Armc1, Armadillo repeat-containing protein 1 in Rattus norvegicus

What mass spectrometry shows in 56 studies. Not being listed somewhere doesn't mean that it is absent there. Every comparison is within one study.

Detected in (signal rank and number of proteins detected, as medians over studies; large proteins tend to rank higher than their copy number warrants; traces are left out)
frontal cortex — no. 1200 of 5800 (2 studies, 800 to 1600)
kidney tubules — no. 1400 of 5900 (1 study)
cerebral cortex — no. 1300 of 3900 (1 study)
right atrium — no. 1600 of 5700 (1 study)
cultured neuronal cells — no. 1700 of 6300 (1 study)
heart left ventricle — no. 1300 of 3300 (4 studies, 720 to 1600)
left ventricle — no. 1700 of 5400 (1 study)
INS-1E cells — no. 2300 of 10000 (1 study)
heart — no. 1600 of 4400 (7 studies, 880 to 2400)
left atrium — no. 1800 of 5600 (1 study)
right ventricle — no. 1700 of 5300 (1 study)
hippocampus — no. 1700 of 4800 (7 studies, 1300 to 2400)
spinal cord — no. 2000 of 6700 (2 studies, 1300 to 2700)
primitive heart tube — no. 2100 of 7100 (1 study)
kidney — no. 2200 of 7300 (3 studies, 1800 to 2200)
cerebellum molecular layer — no. 2000 of 5100 (1 study)
glomerulus — no. 2200 of 6200 (1 study)
trigeminal ganglion — no. 2000 of 4800 (1 study)
cerebellar white matter — no. 2000 of 4900 (1 study)
neurointermediate lobe of pituitary — no. 2500 of 7400 (2 studies, 2400 to 2600)
heart primordium — no. 2500 of 7200 (1 study)
bone marrow mesenchymal stromal cells — no. 2600 of 7300 (1 study)
brain — no. 1900 of 3900 (3 studies, 1700 to 2200)
R28 cells — no. 2000 of 4200 (1 study)
neocortex — no. 1800 of 3300 (1 study)
testis — no. 2300 of 5600 (1 study)
submandibular gland — no. 2200 of 4700 (1 study)
nucleus accumbens — no. 2500 of 5900 (2 studies, 2300 to 2700)
skeletal muscle — no. 1900 of 3400 (1 study)
liver — no. 2100 of 3700 (7 studies, 1600 to 2500)
lung — no. 3100 of 7600 (2 studies, 3000 to 3300)
oligodendrocyte precursor cells — no. 2100 of 3400 (1 study)
medial amygdala — no. 2500 of 4500 (1 study)
cardiomyocytes — no. 2600 of 4700 (2 studies, 2400 to 2900)
atrial cardiomyocytes — no. 2800 of 4400 (1 study)
PC12 cells — no. 2700 of 3900 (1 study)
NR8383 cells — no. 3400 of 6000 (1 study)
INS-1 cells — no. 3200 of 5000 (1 study)

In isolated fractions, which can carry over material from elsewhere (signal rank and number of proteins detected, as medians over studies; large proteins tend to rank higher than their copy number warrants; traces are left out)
frontal cortex, synaptosomes — no. 1200 of 6700 (1 study)
INS-1E cells, nucleus — no. 2000 of 9300 (1 study)
INS-1E cells, cytoplasm — no. 1800 of 6800 (1 study)
INS-1E cells, membranes — no. 2600 of 9300 (1 study)

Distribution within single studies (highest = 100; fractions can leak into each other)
kidney 100, skeletal muscle 74, testis 66, lung 42
fractions of INS-1E cells: cytoplasm 100, nucleus 99, whole 73, membranes 48

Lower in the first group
MCAO with 7 days reperfusion vs sham — right cerebral cortex of adult rats — 1.6x (n=4)
Tbx18 transduction vs GFP transduction — neonatal rat ventricular myocytes in culture — 1.5x (n=5)

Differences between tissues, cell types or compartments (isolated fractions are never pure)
membrane fraction vs total lysate — Rattus norvegicus INS-1E cells — 1.6x lower (n=3)
lung vs kidney — Rattus norvegicus — 2.6x lower (n=4)